# Proteins co-purifying with tagged ADNP2 from mouse embryonic stem cells

ADNP2 is a paralog of ADNP, the DNA-binding subunit of the ChAHP complex, and shares its zinc fingers, homeodomain and HP1-binding PxVxL motif. Mouse embryonic stem cells expressing BirA carried an endogenous Avi-3xFLAG tag on ADNP2, allowing biotinylated ADNP2 and associated proteins to be captured with streptavidin. Untagged parental cells processed in the same way served as the background control.

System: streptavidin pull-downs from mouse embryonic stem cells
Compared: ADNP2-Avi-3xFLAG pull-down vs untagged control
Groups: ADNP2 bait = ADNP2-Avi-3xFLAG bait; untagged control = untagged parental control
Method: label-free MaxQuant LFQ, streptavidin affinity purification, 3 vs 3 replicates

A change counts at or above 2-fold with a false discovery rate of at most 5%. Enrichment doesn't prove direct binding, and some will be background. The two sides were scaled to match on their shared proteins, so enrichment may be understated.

Of 333 proteins compared, 15 were enriched.

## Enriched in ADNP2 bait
Chd4 — 370x, 3/3 agree
Cbx1 — 27x, 3/3 agree
Parp1 — 6.6x, 3/3 agree
Hmgb1 — 4.5x, 3/3 agree
Ssb — 3.3x, 3/3 agree
Cbx3 — 2.8x, 3/3 agree
Ncl — 2.7x, 3/3 agree
Eif2s1 — 2.5x, 3/3 agree
Fkbp3 — 2.3x, 3/3 agree
Cse1l — 2.2x, 2/2 agree
Pdia3 — 2.1x, 3/3 agree
Srsf2 — 2.1x, 3/3 agree

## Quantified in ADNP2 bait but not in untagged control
Adnp2 — 3/3 replicates
Ddx18 — 3/3 replicates
Tcea1 — 3/3 replicates

CHD4 and HP1β (Cbx1) stand out as the main partners, while HP1γ (Cbx3) is enriched far less strongly. ADNP was not detected in these pull-downs. PARP1, HMGB1 and nucleolin are abundant nuclear proteins that often co-purify nonspecifically with DNA-binding factors.